# Polar metabolites in the heart of wild-type mice at a symptomatic age (HILIC, positive ion mode)

Whole hearts were taken from wild-type littermates of mice carrying a heterozygous S59L knock-in mutation in Chchd10, at the age when the mutant animals show disease, and were flash frozen. CHCHD10 is a small mitochondrial intermembrane-space protein, and its S59L mutation causes myopathy, cardiomyopathy and ALS in people. Metabolites were extracted in acetonitrile/water and measured by targeted HILIC LC-MS against a library of authentic standards.

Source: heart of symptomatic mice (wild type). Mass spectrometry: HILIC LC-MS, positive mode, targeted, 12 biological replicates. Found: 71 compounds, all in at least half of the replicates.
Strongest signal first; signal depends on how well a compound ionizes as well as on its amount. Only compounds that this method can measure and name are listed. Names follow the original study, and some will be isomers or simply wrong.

Rank	Metabolite
1	Carnitine
2	Creatine
3	Acetylcarnitine
4	Taurine
5	Nicotinamide
6	Adenosine
7	Hypoxanthine
8	Betaine
9	Glutamine
10	Glutamic acid
11	Adenine
12	Creatinine
13	Proline
14	Pantothenic acid
15	Glycerophosphocholine
16	Deoxycarnitine
17	Cytosine
18	Alanine
19	Histidine
20	Leucine
21	Inosine
22	Guanine
23	Valine
24	Guanosine
25	Tryptophan
26	Citrulline
27	Cytidine
28	Tyrosine
29	beta-Alanine
30	Histamine
31	Phenylalanine
32	Threonine
33	Arginine
34	4-Hydroxyproline
35	Urocanic acid
36	Trigonelline
37	gamma-Linolenic acid
38	Isoleucine
39	CAR 12:0
40	Asparagine
41	Uracil
42	Serine
43	5'-Methylthioadenosine
44	Trimethylamine
45	4-Guanidinobutanoic acid
46	Lysine
47	Serotonin
48	Methionine
49	Pyroglutamic acid
50	Guanidinoacetic acid
51	Methylguanidine
52	Glycine
53	5-Aminopentanoic acid
54	Pyridoxine
55	3-Aminoisobutyric acid
56	Tyramine
57	N6,N6,N6-Trimethyllysine
58	Thiamine
59	alpha-Tocopherol
60	3-Ureidopropionic acid
61	Anserine
62	Sarcosine
63	Carnosine
64	Deoxycytidine
65	Ethanolamine
66	Riboflavin
67	N-Acetyllysine
68	Ornithine
69	Glucuronolactone or Glucuronic acid
70	2-Aminoisobutyric acid
71	1-Methyladenosine

Free carnitine, creatine, acetylcarnitine and taurine lead the list, which fits a heart that relies on fatty acid oxidation and the creatine shuttle for energy. The tissue holds blood, so some circulating metabolites also contribute.